Hordeum vulgare A0A287KEJ7, Uncharacterized protein

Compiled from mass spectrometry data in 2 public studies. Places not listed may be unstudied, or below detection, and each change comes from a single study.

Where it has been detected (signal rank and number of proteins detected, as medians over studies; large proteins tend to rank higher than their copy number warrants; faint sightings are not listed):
- root [rank 920 of 1900 (1 study)]
- root tip [rank 1500 of 3900 (1 study)]
- shoot [rank 1100 of 1800 (1 study)]